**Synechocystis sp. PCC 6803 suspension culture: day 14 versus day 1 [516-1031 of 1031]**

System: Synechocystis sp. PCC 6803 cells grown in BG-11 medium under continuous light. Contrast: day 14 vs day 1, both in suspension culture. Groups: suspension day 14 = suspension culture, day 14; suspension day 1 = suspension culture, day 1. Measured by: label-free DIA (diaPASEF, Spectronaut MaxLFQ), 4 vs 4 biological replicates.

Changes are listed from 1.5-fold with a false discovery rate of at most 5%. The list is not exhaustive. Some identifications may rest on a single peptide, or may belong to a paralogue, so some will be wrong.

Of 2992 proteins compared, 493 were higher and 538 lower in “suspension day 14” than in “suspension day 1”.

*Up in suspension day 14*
gene	protein	fold	consistent replicates
sll0269	Sll0269 protein	1.9-fold	4/4
sll0586	Sll0586 protein	1.9-fold	4/4
slr0152	Serine/threonine protein kinase	1.9-fold	4/4
slr0204	1,4-dihydroxy-2-naphthoyl-CoA hydrolase	1.9-fold	4/4
slr0081	Sensory transduction protein RegX3	1.9-fold	4/4
rfbC	dTDP-6-deoxy-L-mannose-dehydrogenase	1.9-fold	4/4
nnr	Bifunctional NAD(P)H-hydrate repair enzyme Nnr	1.9-fold	4/4
sll0944	Uncharacterized protein sll0944	1.9-fold	4/4
nifS	cysteine desulfurase	1.9-fold	4/4
sll1687	Sll1687 protein	1.9-fold	4/4
sll1658	Sll1658 protein	1.8-fold	4/4
slr1084	Slr1084 protein	1.8-fold	4/4
glpK	Glycerol kinase	1.8-fold	4/4
sll0283	Sll0283 protein	1.8-fold	4/4
sll1601	Sll1601 protein	1.8-fold	4/4
sll1956	Sll1956 protein	1.8-fold	4/4
gst	Glutathione S-transferase	1.8-fold	4/4
slr7102	Slr7102 protein	1.8-fold	4/4
rnhB	Ribonuclease HII	1.8-fold	4/4
slr1167	Uncharacterized oxidoreductase slr1167	1.8-fold	4/4
ssl5113	Uncharacterized protein	1.8-fold	4/4
ssl2420	Ssl2420 protein	1.8-fold	4/4
slr0453	Probable phosphoketolase	1.8-fold	4/4
nhaS4	Na(+)/H(+) antiporter NhaS4	1.8-fold	4/4
slr0316	Slr0316 protein	1.8-fold	4/4
slr6049	Slr6049 protein	1.8-fold	4/4
slr1610	Slr1610 protein	1.8-fold	4/4
pobA	Phenoxybenzoate dioxygenase	1.8-fold	4/4
slr0593	cAMP protein kinase regulatory chain	1.8-fold	4/4
slr0199	Putative glutamine amidotransferase slr0199	1.8-fold	4/4
slr0106	Slr0106 protein	1.8-fold	4/4
slr1692	Slr1692 protein	1.8-fold	4/4
ycf46	Uncharacterized AAA domain-containing protein ycf46	1.8-fold	4/4
slr2080	Slr2080 protein	1.8-fold	4/4
slr2084	Slr2084 protein	1.8-fold	4/4
sll1697	Thylakoid-associated protein sll1697	1.8-fold	4/4
slr0431	Slr0431 protein	1.8-fold	4/4
fraH	Heterocyst to vegetative cell connection protein	1.8-fold	4/4
slr0598	Slr0598 protein	1.8-fold	4/4
slr0313	Slr0313 protein	1.8-fold	4/4
sll1888	Circadian input-output histidine kinase CikA	1.8-fold	4/4
slr2127	Slr2127 protein	1.8-fold	4/4
sll1951	S-layer protein	1.8-fold	4/4
slr1963	Orange carotenoid-binding protein	1.8-fold	4/4
sll0625	Sll0625 protein	1.8-fold	4/4
slr0579	Slr0579 protein	1.8-fold	4/4
slr8022	Slr8022 protein	1.8-fold	4/4
slr1760	Regulatory components of sensory transduction system	1.8-fold	4/4
sll0658	Sll0658 protein	1.8-fold	4/4
sll1643	5-formyltetrahydrofolate cyclo-ligase	1.8-fold	4/4
sll0395	phosphoglycerate mutase (2,3-diphosphoglycerate-dependent)	1.8-fold	4/4
sll1708	NarL subfamily	1.8-fold	4/4
merA	Mercuric reductase	1.8-fold	4/4
slr0822	Cation-transporting ATPase E1-E2 ATPase	1.8-fold	4/4
ssr6048	Ssr6048 protein	1.8-fold	4/4
slr0729	Thylakoid-associated protein slr0729	1.8-fold	4/4
sll1837	Sll1837 protein	1.8-fold	4/4
slr1946	Slr1946 protein	1.8-fold	4/4
slr1926	Slr1926 protein	1.8-fold	4/4
slr0445	Slr0445 protein	1.8-fold	4/4
pfkA2	ATP-dependent 6-phosphofructokinase 2	1.7-fold	4/4
sll1671	Sll1671 protein	1.7-fold	4/4
manA	Mannose-6-phosphate isomerase	1.7-fold	4/4
sll1726	Sll1726 protein	1.7-fold	4/4
slr5051	Phosphomannomutase	1.7-fold	4/4
slr0038	Slr0038 protein	1.7-fold	4/4
slr0617	Slr0617 protein	1.7-fold	4/4
slr0920	Slr0920 protein	1.7-fold	4/4
slr5018	Slr5018 protein	1.7-fold	4/4
slr0211	Slr0211 protein	1.7-fold	4/4
ndhD2	NAD(P)H-quinone oxidoreductase chain 4-2	1.7-fold	4/4
corA	Magnesium transport protein CorA	1.7-fold	4/4
slr0337	Slr0337 protein	1.7-fold	4/4
slr1037	CheY subfamily	1.7-fold	4/4
slr1081	Slr1081 protein	1.7-fold	4/4
ycf34	Ycf34 gene product	1.7-fold	4/4
sll1555	histidine kinase	1.7-fold	4/4
pgl	6-phosphogluconolactonase	1.7-fold	4/4
sll0198	Sll0198 protein	1.7-fold	4/4
hglK	HglK	1.7-fold	4/4
sll0398	Deoxyguanosinetriphosphate triphosphohydrolase-like protein	1.7-fold	4/4
sll2006	Sll2006 protein	1.7-fold	4/4
ssr1391	Ssr1391 protein	1.7-fold	4/4
sll1971	Sll1971 protein	1.7-fold	4/4
slr1712	Slr1712 protein	1.7-fold	4/4
ccmL	Carboxysome shell vertex protein CcmL	1.7-fold	4/4
sll0267	Sll0267 protein	1.7-fold	4/4
slr0688	Slr0688 protein	1.7-fold	4/4
der	GTPase Der	1.7-fold	4/4
ddh	2-hydroxyaciddehydrogenase	1.7-fold	4/4
nifJ	Putative pyruvate-flavodoxin oxidoreductase	1.7-fold	4/4
slr0734	Slr0734 protein	1.7-fold	4/4
sll0743	Sll0743 protein	1.7-fold	4/4
sll1891	Sll1891 protein	1.7-fold	4/4
sll1675	Sll1675 protein	1.7-fold	4/4
fbp	Fructose-1,6-bisphosphatase class 1	1.7-fold	4/4
cbiT	Precorrin decarbocylase	1.7-fold	4/4
opcA	Putative OxPP cycle protein OpcA	1.7-fold	4/4
slr0416	Slr0416 protein	1.7-fold	4/4
sll1222	Sll1222 protein	1.7-fold	4/4
sll1365	Sll1365 protein	1.7-fold	4/4
slr1853	Slr1853 protein	1.7-fold	4/4
slr1050	Dolichyl-phosphate-mannose--protein mannosyltransferase	1.7-fold	4/4
slr2038	Slr2038 protein	1.7-fold	4/4
rnd	Ribonuclease D	1.7-fold	4/4
sll1186	Sll1186 protein	1.7-fold	4/4
slr1813	Slr1813 protein	1.7-fold	4/4
cbbZp	Phosphoglycolate phosphatase	1.7-fold	4/4
slr0740	Slr0740 protein	1.7-fold	4/4
slr0498	Slr0498 protein	1.7-fold	4/4
slr1122	Slr1122 protein	1.7-fold	4/4
asnS	Asparagine--tRNA ligase	1.7-fold	4/4
pyrC	Dihydroorotase	1.6-fold	4/4
sigC	Probable RNA polymerase sigma-C factor	1.6-fold	4/4
slr0829	Slr0829 protein	1.6-fold	4/4
slr1209	Slr1209 protein	1.6-fold	4/4
sll1338	Sll1338 protein	1.6-fold	4/4
sll1254	UPF0053 protein sll1254	1.6-fold	4/4
slr2000	Slr2000 protein	1.6-fold	4/4
slr1094	Slr1094 protein	1.6-fold	4/4
sll0007	Sll0007 protein	1.6-fold	4/4
clpB2	Chaperone protein ClpB 2	1.6-fold	4/4
sll0676	Sll0676 protein	1.6-fold	4/4
sll0843	Sll0843 protein	1.6-fold	4/4
sll6052	Sll6052 protein	1.6-fold	4/4
slr1450	Slr1450 protein	1.6-fold	4/4
slr2077	Slr2077 protein	1.6-fold	4/4
ycf36	Ycf36 protein	1.6-fold	4/4
todF	2-hydroxy-6-oxohepta-2,4-dienoate hydrolase	1.6-fold	4/4
purU	Formyltetrahydrofolate deformylase	1.6-fold	4/4
slr0517	Slr0517 protein	1.6-fold	4/4
slr1908	Slr1908 protein	1.6-fold	4/4
sll1021	Flotillin family inner membrane protein sll1021	1.6-fold	4/4
sll1939	Sll1939 protein	1.6-fold	4/4
sll1039	Sll1039 protein	1.6-fold	4/4
sll1138	Sll1138 protein	1.6-fold	4/4
phaA	Acetyl-CoA acetyltransferase	1.6-fold	4/4
sll1620	Sll1620 protein	1.6-fold	4/4
sll0993	Potassium channel	1.6-fold	4/4
slr2125	Slr2125 protein	1.6-fold	4/4
slr2122	Slr2122 protein	1.6-fold	4/4
ureB	Urease subunit beta	1.6-fold	4/4
slr1888	Slr1888 protein	1.6-fold	4/4
psaA	Photosystem I P700 chlorophyll a apoprotein A1	1.6-fold	4/4
slr1223	Epimerase family protein slr1223	1.6-fold	4/4
slr0376	Slr0376 protein	1.6-fold	4/4
slr1034	Thylakoid-associated single-stranded DNA-binding protein slr1034	1.6-fold	4/4
sll6010	Sll6010 protein	1.6-fold	4/4
sll0023	Sll0023 protein	1.6-fold	4/4
slr1253	Slr1253 protein	1.6-fold	4/4
sucC	Succinate--CoA ligase	1.6-fold	4/4
sll1396	Sll1396 protein	1.6-fold	4/4
slr1035	Slr1035 protein	1.6-fold	4/4
sll0163	Uncharacterized WD repeat-containing protein sll0163	1.6-fold	4/4
slr2128	Slr2128 protein	1.6-fold	4/4
slr1628	Slr1628 protein	1.6-fold	4/4
sll0268	Sll0268 protein	1.6-fold	4/4
slr0487	Slr0487 protein	1.6-fold	4/4
pbp	Penicillin-binding protein 4	1.6-fold	4/4
slr1073	Slr1073 protein	1.6-fold	4/4
hypA	Hydrogenase maturation factor HypA	1.6-fold	4/4
sll1505	Sll1505 protein	1.6-fold	4/4
slr1438	Slr1438 protein	1.6-fold	4/4
slr0544	ABC transporter	1.6-fold	4/4
rfbF	Alpha-D-glucose-1-phosphate cytidylyltransferase	1.6-fold	4/4
sll0481	Uncharacterized protein sll0481	1.6-fold	4/4
glgX	Glycogen operon protein GlgX	1.6-fold	4/4
sll0766	UPF0758 protein sll0766	1.6-fold	4/4
sll1680	peptide-methionine (R)-S-oxide reductase	1.6-fold	4/4
slr0801	Slr0801 protein	1.6-fold	4/4
rbfA	Ribosome-binding factor A	1.6-fold	4/4
petC2	Cytochrome b6-f complex iron-sulfur subunit 2	1.6-fold	4/4
sll1691	Sll1691 protein	1.6-fold	4/4
pyk1	Pyruvate kinase 1	1.6-fold	4/4
sll0913	Sll0913 protein	1.6-fold	4/4
sll1284	Serine esterase	1.6-fold	4/4
slr2120	Glucosyl-3-phosphoglycerate synthase	1.6-fold	4/4
slr1290	Uncharacterized protein slr1290	1.6-fold	4/4
slr1467	Precorrin isomerase	1.6-fold	4/4
slr0612	Uncharacterized RNA pseudouridine synthase slr0612	1.6-fold	4/4
slr1768	Slr1768 protein	1.6-fold	4/4
sll0614	Sll0614 protein	1.6-fold	4/4
slr1686	Slr1686 protein	1.6-fold	4/4
ssl7039	Ssl7039 protein	1.6-fold	4/4
divK	Cell division response regulator DivK	1.6-fold	4/4
slr5017	Slr5017 protein	1.6-fold	4/4
slr0245	Uncharacterized protein slr0245	1.6-fold	4/4
sll0400	Uncharacterized protein sll0400	1.6-fold	4/4
slr0846	Putative HTH-type transcriptional regulator slr0846	1.6-fold	4/4
sll0482	Sll0482 protein	1.6-fold	4/4
nadC	Probable nicotinate-nucleotide pyrophosphorylase [carboxylating]	1.6-fold	4/4
sll0925	Uncharacterized protein sll0925	1.6-fold	4/4
sll0168	Sll0168 protein	1.6-fold	4/4
sll0241	Sll0241 protein	1.6-fold	4/4
slr0962	Slr0962 protein	1.5-fold	4/4
sll8007	DUF5615 domain-containing protein	1.5-fold	4/4
slr1617	Slr1617 protein	1.5-fold	4/4
slr6040	Two-component response regulator	1.5-fold	4/4
slr0095	O-methyltransferase	1.5-fold	4/4
sll1696	Sll1696 protein	1.5-fold	4/4
sll1392	Sll1392 protein	1.5-fold	4/4
slr1590	Slr1590 protein	1.5-fold	4/4
sll0364	Sll0364 protein	1.5-fold	4/4
slr0852	Slr0852 protein	1.5-fold	4/4
dacA	Diadenylate cyclase	1.5-fold	4/4
slr1753	Slr1753 protein	1.5-fold	4/4
pth	Peptidyl-tRNA hydrolase	1.5-fold	4/4
slr1577	Slr1577 protein	1.5-fold	4/4
sll0174	Sll0174 protein	1.5-fold	4/4
slr0491	Slr0491 protein	1.5-fold	4/4
sll6060	Sll6060 protein	1.5-fold	4/4
slr0605	Slr0605 protein	1.5-fold	4/4
ssl0410	Ssl0410 protein	1.5-fold	4/4
ssl1326	Ssl1326 protein	1.5-fold	4/4
sll0827	Sll0827 protein	1.5-fold	4/4
slr0272	Uncharacterized protein slr0272	1.5-fold	4/4
slr1811	Slr1811 protein	1.5-fold	4/4
sll1961	Sll1961 protein	1.5-fold	4/4
slr1820	Slr1820 protein	1.5-fold	4/4
argF	Ornithine carbamoyltransferase	1.5-fold	4/4
slr0941	Slr0941 protein	1.5-fold	4/4
proA2	Gamma-glutamyl phosphate reductase 2	1.5-fold	4/4
slr5054	Slr5054 protein	1.5-fold	4/4
slr1541	Slr1541 protein	1.5-fold	4/4
slr0887	Slr0887 protein	1.5-fold	4/4
sll1664	Sll1664 protein	1.5-fold	4/4
sll0474	histidine kinase	1.5-fold	4/4
slr2060	Slr2060 protein	1.5-fold	4/4
sll7044	Sll7044 protein	1.5-fold	4/4
ssr3532	Ssr3532 protein	1.5-fold	4/4
sll0412	UPF0754 thylakoid membrane protein sll0412	1.5-fold	4/4
slr0782	L-amino acid dehydrogenase	1.5-fold	4/4
sll1233	Sll1233 protein	1.5-fold	4/4
slr0210	histidine kinase	1.5-fold	4/4
slr0689	Slr0689 protein	1.5-fold	4/4
sll0462	Sll0462 protein	1.5-fold	4/4
slr0374	Uncharacterized AAA domain-containing protein ycf46	1.5-fold	4/4
sll1135	Sll1135 protein	1.5-fold	4/4
sll1263	Uncharacterized transporter sll1263	1.5-fold	4/4
sll5050	Sll5050 protein	1.5-fold	4/4

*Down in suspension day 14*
gene	protein name	fold	consistent replicates
sll0910	Sll0910 protein	2.3-fold	4/4
leuC	3-isopropylmalate dehydratase large subunit	2.3-fold	4/4
sll0867	Sll0867 protein	2.3-fold	4/4
sir	Sulfite reductase [ferredoxin]	2.3-fold	4/4
glnN	Glutamate--ammonia ligase	2.3-fold	4/4
slr2118	Slr2118 protein	2.3-fold	4/4
bioD	ATP-dependent dethiobiotin synthetase BioD	2.3-fold	4/4
slr0769	Slr0769 protein	2.3-fold	4/4
sll0426	Sll0426 protein	2.3-fold	4/4
hhoB	Putative serine protease HhoB	2.3-fold	4/4
dxs	1-deoxy-D-xylulose-5-phosphate synthase	2.2-fold	4/4
murA	UDP-N-acetylglucosamine 1-carboxyvinyltransferase	2.2-fold	4/4
clpX	ATP-dependent Clp protease ATP-binding subunit ClpX	2.2-fold	4/4
slr6058	Slr6058 protein	2.2-fold	4/4
sll0938	Aspartate transaminase	2.2-fold	4/4
sll1738	Sll1738 protein	2.2-fold	4/4
slr1956	Slr1956 protein	2.2-fold	4/4
slr1821	Putative zinc metalloprotease slr1821	2.2-fold	4/4
sll1242	Uncharacterized methyltransferase sll1242	2.2-fold	4/4
rimO	Ribosomal protein uS12 methylthiotransferase RimO	2.2-fold	4/4
slr1376	Slr1376 protein	2.2-fold	4/4
sll1737	Tic20 family protein	2.2-fold	4/4
slr1243	Slr1243 protein	2.2-fold	4/4
sll0385	Putative ABC transporter ATP-binding protein sll0385	2.2-fold	4/4
rpmF	Large ribosomal subunit protein bL32	2.2-fold	4/4
cysE	Serine acetyltransferase	2.2-fold	4/4
slr0864	ABC transporter	2.2-fold	4/4
ssr3402	Uncharacterized protein ssr3402	2.2-fold	4/4
sll0209	Long-chain acyl-[acyl-carrier-protein] reductase	2.2-fold	4/4
ssl0242	Ssl0242 protein	2.2-fold	4/4
sll0376	Sll0376 protein	2.2-fold	4/4
dus1	Probable tRNA-dihydrouridine synthase 1	2.2-fold	4/4
mrcB	Penicillin-binding protein 1B	2.1-fold	4/4
dnaE-N	DNA polymerase III subunit alpha	2.1-fold	4/4
sll1527	Sll1527 protein	2.1-fold	4/4
slr1039	Slr1039 protein	2.1-fold	4/4
narB	Nitrate reductase	2.1-fold	4/4
slr1396	Slr1396 protein	2.1-fold	4/4
slr0643	Slr0643 protein	2.1-fold	4/4
bipA	Large ribosomal subunit assembly factor BipA	2.1-fold	4/4
queE	7-carboxy-7-deazaguanine synthase	2.1-fold	4/4
cofG	7,8-didemethyl-8-hydroxy-5-deazariboflavin synthase	2.1-fold	4/4
slr8038	WD-repeat protein	2.1-fold	4/4
gltD	NADH-glutamate synthase small subunit	2.1-fold	4/4
sll1150	Sll1150 protein	2.1-fold	4/4
sll1241	Sll1241 protein	2.1-fold	4/4
hemB	Delta-aminolevulinic acid dehydratase	2.1-fold	4/4
sll0933	Sll0933 protein	2.1-fold	4/4
slr0262	Slr0262 protein	2.1-fold	4/4
sigA	RNA polymerase sigma factor SigA	2.1-fold	4/4
sll0384	Sll0384 protein	2.1-fold	4/4
lysA	Diaminopimelate decarboxylase	2.1-fold	4/4
slr1924	D-alanyl-D-alanine carboxypeptidase	2-fold	4/4
ssl1552	Ssl1552 protein	2-fold	4/4
ssl0564	Response regulator like protein	2-fold	4/4
sll0912	ABC transporter	2-fold	4/4
infA	Translation initiation factor IF-1	2-fold	4/4
sll0546	Uncharacterized protein sll0546	2-fold	4/4
thiC	Phosphomethylpyrimidine synthase	2-fold	4/4
cobW	CobW protein	2-fold	4/4
slr1182	Slr1182 protein	2-fold	4/4
sll0298	Sll0298 protein	2-fold	4/4
slr1213	AraC subfamily	2-fold	4/4
ureG	Urease accessory protein UreG	2-fold	4/4
sll1271	Sll1271 protein	2-fold	4/4
spoIID	Sporulation protein SpoIID	2-fold	4/4
clpS	ATP-dependent Clp protease adapter protein ClpS	2-fold	4/4
cbiM	CbiM protein	2-fold	3/3
slr1584	OmpR subfamily	2-fold	4/4
slr1275	Slr1275 protein	2-fold	4/4
prfC	Peptide chain release factor 3	2-fold	4/4
sll0871	Sll0871 protein	2-fold	4/4
slr0270	Uncharacterized protein slr0270	2-fold	4/4
cas1	CRISPR-associated endonuclease Cas1	2-fold	4/4
priA	Replication restart protein PriA	2-fold	4/4
sll1949	Sll1949 protein	2-fold	4/4
sll1429	Sll1429 protein	2-fold	4/4
slr1998	Slr1998 protein	2-fold	4/4
slr0226	Slr0226 protein	2-fold	4/4
slr0918	Methionine aminopeptidase A	2-fold	4/4
pyk2	Pyruvate kinase 2	2-fold	4/4
slr0421	Slr0421 protein	2-fold	4/4
sll1686	Sll1686 protein	2-fold	4/4
ddl	D-alanine--D-alanine ligase	2-fold	4/4
sll0064	Sll0064 protein	2-fold	4/4
slr1533	Slr1533 protein	2-fold	4/4
slr0509	Alkaline phosphatase like protein	1.9-fold	4/4
slr1419	Uncharacterized SufE-like protein slr1419	1.9-fold	4/4
ddpX	D-alanyl-D-alanine dipeptidase	1.9-fold	4/4
ssr2554	Ssr2554 protein	1.9-fold	4/4
ssl2559	Ferredoxin	1.9-fold	4/4
slr1789	Slr1789 protein	1.9-fold	4/4
slr1276	Slr1276 protein	1.9-fold	4/4
slr1449	Slr1449 protein	1.9-fold	4/4
sll0441	Sll0441 protein	1.9-fold	4/4
spkD	Serine/threonine-protein kinase D	1.9-fold	4/4
cbiD	Cobalt-precorrin-5B C(1)-methyltransferase	1.9-fold	4/4
txlA	Thiol:disulfide interchange protein TxlA homolog	1.9-fold	4/4
ponA	Penicillin-binding protein 1A	1.9-fold	4/4
cysH	Phosphoadenosine 5'-phosphosulfate reductase	1.9-fold	4/4
ssr3189	Ssr3189 protein	1.9-fold	4/4
sppA	Protease 4	1.9-fold	4/4
slr1053	Slr1053 protein	1.9-fold	4/4
lepB2	Probable signal peptidase I-2	1.9-fold	4/4
plqA	4-hydroxybenzoate solanesyltransferase	1.9-fold	3/3
ntcB	Probable nitrogen assimilation transcriptional activator	1.9-fold	4/4
sll1052	Probable membrane transporter protein	1.9-fold	4/4
slr1863	Slr1863 protein	1.9-fold	4/4
sll0638	Sll0638 protein	1.9-fold	4/4
psbP	CyanoP	1.9-fold	4/4
chlI	Magnesium-chelatase subunit ChlI	1.9-fold	4/4
spoT	Probable guanosine-3',5'-bis(diphosphate) 3'-pyrophosphohydrolase	1.9-fold	4/4
sll7028	Sll7028 protein	1.9-fold	4/4
slr2016	Slr2016 protein	1.9-fold	4/4
lytB	Amidase enhancer	1.9-fold	4/4
hemN	Oxygen-independent coproporphyrinogen III oxidase	1.9-fold	4/4
ycf48	Photosystem II assembly lipoprotein Ycf48	1.9-fold	4/4
sll0872	Sll0872 protein	1.9-fold	4/4
slr0924	Slr0924 protein	1.9-fold	4/4
sll1280	Sll1280 protein	1.9-fold	4/4
ymxG	Processing protease	1.9-fold	4/4
ssr1558	GDT1 family protein	1.8-fold	4/4
ssl2069	Ssl2069 protein	1.8-fold	4/4
sll1702	Ycf51-like protein	1.8-fold	4/4
dnaA	Chromosomal replication initiator protein DnaA	1.8-fold	4/4
hisI	Histidine biosynthesis bifunctional protein HisIE	1.8-fold	4/4
sll0487	Sll0487 protein	1.8-fold	4/4
psbY	Photosystem II reaction center protein Y	1.8-fold	4/4
slr0537	Uncharacterized sugar kinase slr0537	1.8-fold	4/4
slr2103	Slr2103 protein	1.8-fold	4/4
sll1276	ABC transporter	1.8-fold	4/4
sll1783	Uncharacterized protein sll1783	1.8-fold	4/4
pqqE	Protease	1.8-fold	4/4
bicA	Bicarbonate transporter BicA	1.8-fold	4/4
slr0384	Slr0384 protein	1.8-fold	4/4
slr1796	Thylakoid membrane protein slr1796	1.8-fold	4/4
cph2	Phytochrome-like protein cph2	1.8-fold	4/4
glcF	Glycolate oxidase iron-sulfur subunit	1.8-fold	4/4
sll1455	Sll1455 protein	1.8-fold	4/4
murJ	Probable lipid II flippase MurJ	1.8-fold	4/4
hoxY	Hydrogenase small subunit	1.8-fold	4/4
sll0886	Sll0886 protein	1.8-fold	4/4
rpoF	RNA polymerase sigma-37	1.8-fold	4/4
slr0287	Slr0287 protein	1.8-fold	4/4
slr0320	Slr0320 protein	1.8-fold	4/4
slr2017	Slr2017 protein	1.7-fold	4/4
sll5061	Sll5061 protein	1.7-fold	4/4
lepB1	Probable signal peptidase I-1	1.7-fold	4/4
fecB	Iron(III) dicitrate-binding periplasmic protein	1.7-fold	4/4
slr0591	Ribonucleoside-diphosphate reductase subunit beta	1.7-fold	4/4
slr0755	Slr0755 protein	1.7-fold	4/4
sll0024	Sll0024 protein	1.7-fold	4/4
sll1473	Sll1473 protein	1.7-fold	4/4
slr0214	Cytosine-specific methyltransferase	1.7-fold	4/4
sll0448	Sll0448 protein	1.7-fold	4/4
ggpS	Glucosylglycerol-phosphate synthase	1.7-fold	4/4
slr0438	Slr0438 protein	1.7-fold	4/4
slr1149	ABC transporter	1.7-fold	4/4
slr2104	Circadian input-output histidine kinase CikA	1.7-fold	4/4
rpsT	Small ribosomal subunit protein bS20	1.7-fold	4/4
slr1272	Slr1272 protein	1.7-fold	4/4
trpF	N-(5'-phosphoribosyl)anthranilate isomerase	1.7-fold	4/4
trx	Thioredoxin M	1.7-fold	4/4
degT	Pleiotropic regulatory protein	1.7-fold	4/4
sll0224	Sll0224 protein	1.7-fold	4/4
slr0023	Slr0023 protein	1.7-fold	4/4
slr0535	Serine proteinase	1.7-fold	4/4
slr0609	47 kD protein	1.7-fold	4/4
slr6095	site-specific DNA-methyltransferase (adenine-specific)	1.7-fold	4/4
sll1377	Beta-monoglucosyldiacylglycerol synthase	1.7-fold	4/4
gltB	Ferredoxin-dependent glutamate synthase 1	1.7-fold	4/4
rbpA	Putative RNA-binding protein RbpA	1.7-fold	3/3
sll1475	histidine kinase	1.7-fold	4/4
lepA	Elongation factor 4	1.7-fold	4/4
hoxH	Hydrogenase large subunit	1.7-fold	4/4
ssl0353	Ssl0353 protein	1.7-fold	4/4
slr8026	MarR family transcriptional regulatory protein	1.7-fold	4/4
ccsB	Cytochrome c biogenesis protein CcsB	1.7-fold	4/4
slr0401	Spermidine/putrescine-binding periplasmic protein	1.7-fold	4/4
hemF	Oxygen-dependent coproporphyrinogen-III oxidase	1.7-fold	4/4
ndhK2	NAD(P)H-quinone oxidoreductase subunit K 2	1.7-fold	4/4
merR	Mercuric resistance operon regulatory protein precorrin isomerase	1.7-fold	4/4
entC	isochorismate synthase	1.7-fold	4/4
secY	Protein translocase subunit SecY	1.7-fold	4/4
sll1022	Sll1022 protein	1.6-fold	4/4
slr1788	Slr1788 protein	1.6-fold	4/4
pepP	Xaa-Pro aminopeptidase	1.6-fold	4/4
slr0615	ABC transporter	1.6-fold	4/4
slr1940	Slr1940 protein	1.6-fold	4/4
slr1162	Slr1162 protein	1.6-fold	4/4
sll0615	GDT1-like protein sll0615	1.6-fold	4/4
slr1568	Slr1568 protein	1.6-fold	4/4
sll0832	Sll0832 protein	1.6-fold	4/4
ssl1807	Ssl1807 protein	1.6-fold	4/4
ssr0109	Ssr0109 protein	1.6-fold	4/4
slr1196	Slr1196 protein	1.6-fold	4/4
rppA	Response regulator RppA	1.6-fold	4/4
leuD	3-isopropylmalate dehydratase small subunit	1.6-fold	4/4
rpsQ	Small ribosomal subunit protein uS17	1.6-fold	4/4
sll1586	Sll1586 protein	1.6-fold	4/4
ssr0657	Ssr0657 protein	1.6-fold	4/4
sll1858	Sll1858 protein	1.6-fold	4/4
sll0141	Sll0141 protein	1.6-fold	4/4
sll0284	Sll0284 protein	1.6-fold	4/4
cyp120	Putative cytochrome P450 120	1.6-fold	4/4
sll0547	Sll0547 protein	1.6-fold	4/4
ycf3	Photosystem I assembly protein Ycf3	1.6-fold	4/4
slr0333	Slr0333 protein	1.6-fold	4/4
slr6011	Slr6011 protein	1.6-fold	4/4
accD	Acetyl-coenzyme A carboxylase carboxyl transferase subunit beta	1.6-fold	4/4
rpoB	DNA-directed RNA polymerase subunit beta	1.6-fold	4/4
rpsS	Small ribosomal subunit protein uS19	1.6-fold	4/4
sll1613	Uncharacterized protein sll1613	1.6-fold	4/4
sll7063	CRISPR type III-associated protein domain-containing protein	1.6-fold	4/4
slr1102	Slr1102 protein	1.6-fold	4/4
slr0193	RNA-binding protein	1.6-fold	4/4
sll1632	Sll1632 protein	1.6-fold	4/4
slr0516	Uncharacterized protein slr0516	1.6-fold	4/4
slr0021	Putative protease slr0021	1.6-fold	4/4
rfbB	UDP-glucuronate decarboxylase	1.6-fold	4/4
mnmA	tRNA-specific 2-thiouridylase MnmA	1.6-fold	4/4
slr1407	Slr1407 protein	1.6-fold	4/4
cobA	Cob(I)alamin adenosyltransferase	1.6-fold	4/4
lpxC	UDP-3-O-acyl-N-acetylglucosamine deacetylase	1.6-fold	4/4
slr6096	Slr6096 protein	1.6-fold	4/4
slr6097	Type I site-specific deoxyribonuclease	1.6-fold	4/4
ycf47	Protein-export membrane protein SecG	1.6-fold	4/4
ssl2667	NifU protein	1.6-fold	4/4
sll6098	Sll6098 protein	1.6-fold	4/4
sll0484	ABC transporter	1.6-fold	4/4
smc	Chromosome partition protein Smc	1.6-fold	4/4
secF	Protein translocase subunit SecF	1.6-fold	4/4
sll8017	Uncharacterized protein	1.6-fold	4/4
slr2030	Slr2030 protein	1.6-fold	4/4
slr0192	Slr0192 protein	1.6-fold	4/4
slr1472	Slr1472 protein	1.6-fold	4/4
ssl0352	Ssl0352 protein	1.6-fold	4/4
sll1390	Sll1390 protein	1.6-fold	4/4
slr0639	Uncharacterized MscS family protein slr0639	1.6-fold	4/4
fabF	3-oxoacyl-[acyl-carrier-protein] synthase 2	1.6-fold	4/4
slt	Soluble lytic transglycosylase	1.5-fold	4/4
slr0699	Slr0699 protein	1.5-fold	4/4
sll0360	Sll0360 protein	1.5-fold	4/4
slr1334	Slr1334 protein	1.5-fold	4/4
slr8030	Slr8030 protein	1.5-fold	4/4
panD	Aspartate 1-decarboxylase	1.5-fold	4/4
hypC	Hydrogenase maturation factor HypC	1.5-fold	4/4
slr1737	Slr1737 protein	1.5-fold	4/4
sll1693	Sll1693 protein	1.5-fold	4/4
cimA	(R)-citramalate synthase	1.5-fold	4/4
slr1681	Slr1681 protein	1.5-fold	4/4
pgk	Phosphoglycerate kinase	1.5-fold	4/4
rpoZ	DNA-directed RNA polymerase subunit omega	1.5-fold	4/4
slr2126	Slr2126 protein	1.5-fold	4/4
pilM	Membrane protein	1.5-fold	4/4
slr6057	Slr6057 protein	1.5-fold	4/4
rps1b	Small ribosomal subunit protein bS1B	1.5-fold	4/4
slr1071	Slr1071 protein	1.5-fold	4/4
erg6	Delta(24)-sterol C-methyltransferase	1.5-fold	4/4
ssr3122	Uncharacterized protein ssr3122	1.5-fold	4/4
slr1397	Slr1397 protein	1.5-fold	4/4
slr2046	Fat protein	1.5-fold	4/4
queA	S-adenosylmethionine:tRNA ribosyltransferase-isomerase	1.5-fold	4/4
slr0291	Slr0291 protein	1.5-fold	4/4
rpsK	Small ribosomal subunit protein uS11	1.5-fold	4/4
gpmB	Phosphoglycerate mutase	1.5-fold	4/4
sll5097	Sll5097 protein	1.5-fold	4/4
rpsE	Small ribosomal subunit protein uS5	1.5-fold	4/4
slr0250	Slr0250 protein	1.5-fold	4/4
hemD	uroporphyrinogen-III C-methyltransferase	1.5-fold	4/4
rplT	Large ribosomal subunit protein bL20	1.5-fold	4/4
ffh	Signal recognition particle protein	1.5-fold	4/4
crtE	dimethylallyltranstransferase	1.5-fold	4/4
modA	Molybdate-binding periplasmic protein	1.5-fold	4/4
rpoC2	DNA-directed RNA polymerase subunit beta'	1.5-fold	4/4
aroH	chorismate mutase	1.5-fold	4/4